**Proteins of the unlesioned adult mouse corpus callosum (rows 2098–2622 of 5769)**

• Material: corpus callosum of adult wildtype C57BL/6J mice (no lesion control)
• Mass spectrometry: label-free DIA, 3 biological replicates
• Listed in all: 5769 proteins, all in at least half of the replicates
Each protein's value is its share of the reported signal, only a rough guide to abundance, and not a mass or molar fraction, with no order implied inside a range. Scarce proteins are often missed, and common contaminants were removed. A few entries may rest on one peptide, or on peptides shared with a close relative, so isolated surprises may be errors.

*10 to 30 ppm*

| symbol | accession |
| --- | --- |
| Aacs | Q9D2R0 |
| Aamdc | Q8R0P4 |
| Abcb1a | P21447 |
| Abcf2 | Q99LE6 |
| Abhd14b | Q8VCR7 |
| Abhd17b | Q7M759 |
| Abl2 | Q4JIM5 |
| Acaa1a | Q921H8 |
| Acads | Q07417 |
| Acadsb | Q9DBL1 |
| Acan | Q61282 |
| Acap2 | Q6ZQK5 |
| Acap3 | A2ADA6 |
| Acbd6 | Q9D061 |
| Ache | P21836 |
| Acox1 | Q9R0H0 |
| Acsf3 | Q3URE1 |
| Acsl3 | Q9CZW4 |
| Acsl4 | Q9QUJ7 |
| Acsl5 | Q8JZR0 |
| Acss2 | Q9QXG4 |
| Acy1 | Q99JW2 |
| Adam10 | O35598 |
| Adgrb1 | Q3UHD1 |
| Adprs | Q8CG72 |
| Adrm1 | Q9JKV1 |
| Agfg1 | Q8K2K6 |
| Agpat4 | Q8K4X7 |
| Aimp1 | P31230 |
| Aimp2 | Q8R010 |
| Aip | O08915 |
| Ak2 | Q9WTP6 |
| Akt3 | Q9WUA6 |
| Alyref | O08583 |
| Ankrd63 | A2ARS0 |
| Anxa4 | P97429 |
| Ap3b1 | Q9Z1T1 |
| Ap3s1 | Q9DCR2 |
| Apbb1 | Q9QXJ1 |
| Apeh | Q8R146 |
| Apex1 | P28352 |
| Aplp1 | Q03157 |
| Apoa1 | Q00623 |
| Appl2 | Q8K3G9 |
| Arf4 | P61750 |
| Arfip2 | Q8K221 |
| Arhgap21 | Q6DFV3 |
| Arhgap23 | Q69ZH9 |
| Arhgap26 | Q6ZQ82 |
| Arhgef9 | Q3UTH8 |
| Armc1 | Q9D7A8 |
| Armc10 | Q9D0L7 |
| Armc6 | Q8BNU0 |
| Arpp19 | P56212 |
| Arsb | P50429 |
| Arvcf | P98203 |
| Atad1 | Q9D5T0 |
| Atl2 | Q6PA06 |
| Atox1 | O08997 |
| Atp13a1 | Q9EPE9 |
| Atp5f1e | P56382 |
| Atp5mj | P56379 |
| Atp6v1g1 | Q9CR51 |
| Atxn2l | Q7TQH0 |
| Bcas3 | Q8CCN5 |
| Bcl2l13 | P59017 |
| Bpgm | P15327 |
| Brinp1 | Q920P3 |
| Brsk2 | Q69Z98 |
| Btbd8 | D3YUB6 |
| Bzw1 | Q9CQC6 |
| C1qb | P14106 |
| C2cd5 | Q7TPS5 |
| Ca14 | Q9WVT6 |
| Ca4 | Q64444 |
| Cacna1b | O55017 |
| Cad | B2RQC6 |
| Camsap1 | A2AHC3 |
| Camsap2 | Q8C1B1 |
| Camsap3 | Q80VC9 |
| Capn1 | O35350 |
| Capza1 | P47753 |
| Carhsp1 | Q9CR86 |
| Carmil2 | Q3V3V9 |
| Ccdc136 | Q3TVA9 |
| Ccdc22 | Q9JIG7 |
| Ccdc92 | Q8VDN4 |
| Ccny | Q8BGU5 |
| Cd200 | O54901 |
| Cd9 | P40240 |
| Cdc42bpa | Q3UU96 |
| Cdk14 | O35495 |
| Cdk16 | Q04735 |
| Cend1 | Q9JKC6 |
| Chchd2 | Q9D1L0 |
| Chchd3 | Q9CRB9 |
| Chchd6 | Q91VN4 |
| Chd4 | Q6PDQ2 |
| Chkb | O55229 |
| Chmp3 | Q9CQ10 |
| Chmp7 | Q8R1T1 |
| Chp1 | P61022 |
| Ciapin1 | Q8WTY4 |
| Ckap4 | Q8BMK4 |
| Clic1 | Q9Z1Q5 |
| Clmn | Q8C5W0 |
| Clptm1 | Q8VBZ3 |
| Clta | O08585 |
| Cluh | Q5SW19 |
| Cnn3 | Q9DAW9 |
| Coq6 | Q8R1S0 |
| Cp | Q61147 |
| Cpox | P36552 |
| Cpt1a | P97742 |
| Crtac1 | Q8R555 |
| Csnk1a1 | Q8BK63 |
| Csnk1d | Q9DC28 |
| Ctps1 | P70698 |
| Cul4a | Q3TCH7 |
| Dad1 | P61804 |
| Dctn3 | Q9Z0Y1 |
| Dctn6 | Q9WUB4 |
| Dgke | Q9R1C6 |
| Dgkg | Q91WG7 |
| Dgkq | Q6P5E8 |
| Dgkz | Q80UP3 |
| Dhdh | Q9DBB8 |
| Dhodh | O35435 |
| Dhrs4 | Q99LB2 |
| Dhrs7b | Q99J47 |
| Dhx30 | Q99PU8 |
| Dip2a | Q8BWT5 |
| Dmwd | Q08274 |
| Dnajb4 | Q9D832 |
| Doc2a | Q7TNF0 |
| Dock1 | Q8BUR4 |
| Drg1 | P32233 |
| Dynlt3 | P56387 |
| Echdc2 | Q3TLP5 |
| Eci2 | Q9WUR2 |
| Efr3a | Q8BG67 |
| Ehd4 | Q9EQP2 |
| Eif1 | P48024 |
| Eif1ax | Q8BMJ3 |
| Eif2b3 | B1AUN2 |
| Eif2b4 | Q61749 |
| Eif2s2 | Q99L45 |
| Eif3d | O70194 |
| Eif3g | Q9Z1D1 |
| Eif3h | Q91WK2 |
| Eif3i | Q9QZD9 |
| Eif3m | Q99JX4 |
| Eif4e | P63073 |
| Elavl3 | Q60900 |
| Elfn2 | Q68FM6 |
| Elp3 | Q9CZX0 |
| Emc2 | Q9CRD2 |
| Enah | Q03173 |
| Endog | O08600 |
| Ephb2 | P54763 |
| Ephb3 | P54754 |
| Eppk1 | Q8R0W0 |
| Ergic1 | Q9DC16 |
| Eri3 | Q8C460 |
| Ermp1 | Q3UVK0 |
| Erp44 | Q9D1Q6 |
| Esyt1 | Q3U7R1 |
| Exoc6b | A6H5Z3 |
| F8a1 | Q00558 |
| Fam114a2 | Q8VE88 |
| Fam171a2 | A2A699 |
| Fam177a1 | Q8BR63 |
| Fau | P62862 |
| Fbl | P35550 |
| Fhl1 | P97447 |
| Fkbp8 | O35465 |
| Flad1 | Q8R123 |
| Flii | Q9JJ28 |
| Flnc | Q8VHX6 |
| Fmnl2 | A2APV2 |
| Fmr1 | P35922 |
| Fnbp1 | Q80TY0 |
| Fnta | Q61239 |
| Ftl1 | P29391 |
| Fyn | P39688 |
| Gabbr2 | Q80T41 |
| Gabrb1 | P50571 |
| Galk1 | Q9R0N0 |
| Gamt | O35969 |
| Gcdh | Q60759 |
| Gde1 | Q9JL56 |
| Get4 | Q9D1H7 |
| Gfod1 | Q3UHD2 |
| Gfus | P23591 |
| Gga3 | Q8BMI3 |
| Ggct | Q9D7X8 |
| Gipc1 | Q9Z0G0 |
| Glb1 | P23780 |
| Gls2 | Q571F8 |
| Gmppa | Q922H4 |
| Gmpr | Q9DCZ1 |
| Gorasp2 | Q99JX3 |
| Gprc5b | Q923Z0 |
| Gstk1 | Q9DCM2 |
| Gucy1a1 | Q9ERL9 |
| Hap1 | O35668 |
| Hcn1 | O88704 |
| Hdac2 | P70288 |
| Hdgf | P51859 |
| Hdgfl2 | Q3UMU9 |
| Hdhd3 | Q9CYW4 |
| Heatr5b | Q8C547 |
| Hebp1 | Q9R257 |
| Hecw2 | Q6I6G8 |
| Hexa | P29416 |
| Hid1 | Q8R1F6 |
| Hint2 | Q9D0S9 |
| Hint3 | Q9CPS6 |
| Hip1 | Q8VD75 |
| Hmgcs1 | Q8JZK9 |
| Hnrnph3 | D3YWT1 |
| Hook3 | Q8BUK6 |
| Hsd11b1 | P50172 |
| Hsdl2 | Q2TPA8 |
| Hspbp1 | Q99P31 |
| Htra2 | Q9JIY5 |
| Iba57 | Q8CAK1 |
| Ilk | O55222 |
| Iqgap1 | Q9JKF1 |
| Isca2 | Q9DCB8 |
| Ist1 | Q9CX00 |
| Itgb2 | P11835 |
| Jup | Q02257 |
| Kcna1 | P16388 |
| Kcnb1 | Q03717 |
| Kcnc1 | P15388 |
| Kcnc3 | Q63959 |
| Kcnip2 | Q9JJ69 |
| Kcnj4 | P52189 |
| Kcnq2 | Q9Z351 |
| Khdrbs3 | Q9R226 |
| Kiaa1671 | Q8BRV5 |
| Kif1b | Q60575 |
| Kifap3 | P70188 |
| Kifbp | Q6ZPU9 |
| Klhl22 | Q99JN2 |
| Kpna4 | O35343 |
| Ktn1 | Q61595 |
| Lamtor1 | Q9CQ22 |
| Lamtor3 | O88653 |
| Larp1 | Q6ZQ58 |
| Lin7b | O88951 |
| Lmtk3 | Q5XJV6 |
| Lnpep | Q8C129 |
| Lpcat4 | Q6NVG1 |
| Lpgat1 | Q91YX5 |
| Lrpap1 | P55302 |
| Lrrc40 | Q9CRC8 |
| Lrrc4b | P0C192 |
| Lztfl1 | Q9JHQ5 |
| Magi2 | Q9WVQ1 |
| Map2k6 | P70236 |
| Map6d1 | Q14BB9 |
| Mark1 | Q8VHJ5 |
| Mast3 | Q3U214 |
| Mboat7 | Q8CHK3 |
| Mdp1 | Q9D967 |
| Mms19 | Q9D071 |
| Mocs3 | A2BDX3 |
| Mogs | Q80UM7 |
| Mrps34 | Q9JIK9 |
| Mrps9 | Q9D7N3 |
| Mrtfb | P59759 |
| Msn | P26041 |
| Msra | Q9D6Y7 |
| Mtdh | Q80WJ7 |
| Mtfr1l | Q9CWE0 |
| Mtmr7 | Q9Z2C9 |
| Mtmr9 | Q9Z2D0 |
| Mtx1 | P47802 |
| Mtx3 | D3YTP3 |
| Myo9b | Q9QY06 |
| Naa25 | Q8BWZ3 |
| Nagk | Q9QZ08 |
| Nans | Q99J77 |
| Nck2 | O55033 |
| Ncln | Q8VCM8 |
| Ncstn | P57716 |
| Ndel1 | Q9ERR1 |
| Ndufaf2 | Q59J78 |
| Necab1 | Q8BG18 |
| Nectin1 | Q9JKF6 |
| Nfs1 | Q9Z1J3 |
| Nfu1 | Q9QZ23 |
| Nid1 | P10493 |
| Nme3 | Q9WV85 |
| Nop56 | Q9D6Z1 |
| Nos1 | Q9Z0J4 |
| Nova2 | A0A1W2P872 |
| Npl | Q9DCJ9 |
| Nptxr | Q99J85 |
| Nrbp2 | Q91V36 |
| Nrxn2 | E9Q7X7 |
| Nudt16 | Q6P3D0 |
| Numa1 | E9Q7G0 |
| Nup205 | B9EJ54 |
| Ocrl | Q6NVF0 |
| Opa3 | Q505D7 |
| Osbpl6 | Q8BXR9 |
| Paip1 | Q8VE62 |
| Pakap | O54931 |
| Pank4 | Q80YV4 |
| Pdcd10 | Q8VE70 |
| Pdcd5 | P56812 |
| Pde4b | Q8VBU5 |
| Pde4d | Q01063 |
| Pdk2 | Q9JK42 |
| Pdpk1 | Q9Z2A0 |
| Pfdn6 | Q03958 |
| Pgap1 | Q3UUQ7 |
| Phpt1 | Q9DAK9 |
| Pi4k2a | Q2TBE6 |
| Pick1 | Q62083 |
| Pigs | Q6PD26 |
| Pithd1 | Q8BWR2 |
| Pitrm1 | Q8K411 |
| Plcg1 | Q62077 |
| Plin3 | Q9DBG5 |
| Plppr2 | Q8VCY8 |
| Pls1 | Q3V0K9 |
| Plxnb2 | B2RXS4 |
| Pnpo | Q91XF0 |
| Pon2 | Q62086 |
| Ppp1r12a | Q9DBR7 |
| Ppp2r5a | Q6PD03 |
| Ppp2r5b | Q6PD28 |
| Ppp6r3 | Q922D4 |
| Preb | Q9WUQ2 |
| Prex1 | Q69ZK0 |
| Prkaa1 | Q5EG47 |
| Prkcsh | O08795 |
| Prmt8 | Q6PAK3 |
| Prps1l1 | Q8C5R8 |
| Prrt3 | Q6PE13 |
| Prune2 | Q52KR3 |
| Psmb7 | P70195 |
| Psmd14 | O35593 |
| Psmd9 | Q9CR00 |
| Ptma | P26350 |
| Ptrh2 | Q8R2Y8 |
| Puf60 | Q3UEB3 |
| Purg | Q8R4E6 |
| Q8C3W1 | Q8C3W1 |
| Qki | Q9QYS9 |
| Rab12 | P35283 |
| Rab22a | P35285 |
| Rab23 | P35288 |
| Rab27b | Q99P58 |
| Rab39b | Q8BHC1 |
| Rab3b | Q9CZT8 |
| Rab4a | P56371 |
| Rap2c | Q8BU31 |
| Rasa1 | E9PYG6 |
| Rasgrf1 | P27671 |
| Rasgrf2 | P70392 |
| Rbfox1 | Q9JJ43 |
| Rbm39 | Q8VH51 |
| Rbp1 | Q00915 |
| Rcn2 | Q8BP92 |
| Reep5 | Q60870 |
| Rgs9 | O54828 |
| Rimoc1 | Q8BR90 |
| Rlbp1 | Q9Z275 |
| Rnf14 | Q9JI90 |
| Rnmt | Q9D0L8 |
| RO60 | O08848 |
| Rpl21 | O09167 |
| Rpl28 | P41105 |
| Rpl31 | P62900 |
| Rps23 | P62267 |
| Rps26 | P62855 |
| Rras2 | P62071 |
| Rsu1 | Q01730 |
| RtcA | Q9D7H3 |
| Rtn4ip1 | Q924D0 |
| Rundc3a | O08576 |
| Rwdd1 | Q9CQK7 |
| S100b | P50114 |
| S1pr1 | O08530 |
| Sae1 | Q9R1T2 |
| Safb | D3YXK2 |
| Sart3 | Q9JLI8 |
| Scfd1 | Q8BRF7 |
| Scg3 | P47867 |
| Scn4b | Q7M729 |
| Scyl2 | Q8CFE4 |
| Sdcbp | O08992 |
| Sdhd | Q9CXV1 |
| Sec11a | Q9R0P6 |
| Sec13 | Q9D1M0 |
| Selenon | D3Z2R5 |
| Serpina3k | P07759 |
| Serpine2 | Q07235 |
| Sez6l | Q6P1D5 |
| Sf3a1 | Q8K4Z5 |
| Sgsm1 | Q8BPQ7 |
| Sgta | Q8BJU0 |
| Sh3bgrl | Q9JJU8 |
| Shisa4 | Q8CA71 |
| Shmt2 | Q9CZN7 |
| Slc12a9 | Q99MR3 |
| Slc16a1 | P53986 |
| Slc25a10 | Q9QZD8 |
| Slc25a42 | Q8R0Y8 |
| Slc25a46 | Q9CQS4 |
| Slc27a1 | Q60714 |
| Slc39a10 | Q6P5F6 |
| Slc4a7 | Q8BTY2 |
| Slc4a8 | Q8JZR6 |
| Slc6a7 | Q6PGE7 |
| Slc7a5 | Q9Z127 |
| Slk | O54988 |
| Smarcc2 | Q6PDG5 |
| Smc1a | Q9CU62 |
| Smpd3 | Q9JJY3 |
| Sms | P97355 |
| Smyd5 | Q3TYX3 |
| Sncg | Q9Z0F7 |
| Snph | Q80U23 |
| Snrpa | Q62189 |
| Snrpa1 | P57784 |
| Snrpd1 | P62315 |
| Snrpd2 | P62317 |
| Snta1 | Q61234 |
| Snx6 | Q6P8X1 |
| Sorcs2 | Q9EPR5 |
| Sorl1 | O88307 |
| Specc1 | Q5SXY1 |
| Spryd4 | Q91WK1 |
| Srp54 | P14576 |
| Srp72 | F8VQC1 |
| Srrm2 | Q8BTI8 |
| Srsf2 | Q62093 |
| Srsf4 | Q8VE97 |
| Srsf7 | Q8BL97 |
| Ssr4 | Q62186 |
| Stat5a | P42230 |
| Stk32c | Q8QZV4 |
| Strip1 | Q8C079 |
| Stt3b | Q3TDQ1 |
| Stx16 | Q8BVI5 |
| Stx6 | Q9JKK1 |
| Stx7 | O70439 |
| Surf4 | Q64310 |
| Synj2bp | Q9D6K5 |
| Syt3 | O35681 |
| Taco1 | Q8K0Z7 |
| Tamm41 | Q3TUH1 |
| Taok1 | Q5F2E8 |
| Taok2 | Q6ZQ29 |
| Tax1bp1 | Q3UKC1 |
| Tbc1d15 | Q9CXF4 |
| Tbc1d17 | Q8BYH7 |
| Tbcb | Q9D1E6 |
| Tbcd | Q8BYA0 |
| Tcea1 | P10711 |
| Tcp11l1 | Q8BTG3 |
| Tenm4 | Q3UHK6 |
| Tfam | P40630 |
| Tiprl | Q8BH58 |
| Tmed7 | D3YZZ5 |
| Tmem11 | Q8BK08 |
| Tmem121b | Q99MX7 |
| Tmem35a | Q9D328 |
| Tmod1 | P49813 |
| Tmpo | Q61029 |
| Tomm22 | Q9CPQ3 |
| Tpr | F6ZDS4 |
| Trappc3 | O55013 |
| Trappc5 | Q9CQA1 |
| Trappc6b | Q9D289 |
| Trappc8 | A0A286YCX6 |
| Trappc9 | Q3U0M1 |
| Trnt1 | Q8K1J6 |
| Trpv2 | Q9WTR1 |
| Tsc1 | Q9EP53 |
| Tsfm | Q9CZR8 |
| Tspan2 | Q922J6 |
| Tsr2 | Q8C8T8 |
| Ttyh3 | Q6P5F7 |
| Tubg1 | P83887 |
| Txndc17 | Q9CQM5 |
| Txndc5 | Q91W90 |
| Uba5 | Q8VE47 |
| Ubap2l | Q80X50 |
| Ube4b | Q9ES00 |
| Ubxn1 | Q922Y1 |
| Uchl5 | Q9WUP7 |
| Ufd1 | P70362 |
| Ufm1 | P61961 |
| Uggt2 | E9Q4X2 |
| Uprt | B1AVZ0 |
| Usp12 | Q9D9M2 |
| Usp4 | P35123 |
| Vcam1 | P29533 |
| Vgf | Q0VGU4 |
| Vkorc1l1 | Q6TEK5 |
| Vps18 | Q8R307 |
| Vps25 | Q9CQ80 |
| Vps33a | Q9D2N9 |
| Vps33b | P59016 |
| Vps35l | Q8BWQ6 |
| Vps4b | P46467 |
| Wasf2 | Q8BH43 |
| Wasf3 | Q8VHI6 |
| Washc1 | Q8VDD8 |
| Washc5 | Q8C2E7 |
| Wdr26 | Q8C6G8 |
| Wdr44 | Q6NVE8 |
| Wipf2 | Q6PEV3 |
| Wnk2 | Q3UH66 |
| Xpo5 | Q924C1 |
| Zc2hc1a | Q8BJH1 |
| Zer1 | Q80ZJ6 |
| Zfr | O88532 |